# CD630_23960 (Flavin reductase like domain-containing protein) in Clostridioides difficile

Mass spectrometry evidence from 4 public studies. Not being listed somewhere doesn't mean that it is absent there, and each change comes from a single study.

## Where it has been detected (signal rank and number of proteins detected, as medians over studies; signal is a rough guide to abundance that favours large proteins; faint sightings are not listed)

• cultured cells; #280 of 1600 (3 studies, 210 to 1200)
• cultured cells (Clostridioides difficile with Agathobacter rectalis); #700 of 1700 (1 study)

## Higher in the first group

• Clostridioides difficile 630 grown anaerobically in mGAM medium; co-culture with Agathobacter rectalis vs mono-culture: 2.5-fold (n=4)

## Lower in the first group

• spores of Clostridioides difficile 630 vs vegetative cells of Clostridioides difficile 630 grown in culture; spores vs vegetative cells: 2.2-fold (n=3)